## CELSR1, Cadherin EGF LAG seven-pass G-type receptor 1, Sus scrofa

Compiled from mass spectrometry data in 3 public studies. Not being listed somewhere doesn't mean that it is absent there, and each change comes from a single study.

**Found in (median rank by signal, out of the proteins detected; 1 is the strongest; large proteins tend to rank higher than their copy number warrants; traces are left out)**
- anterior pituitary cells  #920 of 6400 (1 study)
- endometrium  #2300 of 5100 (1 study)
- pancreatic ductal organoids  #4600 of 8300 (1 study)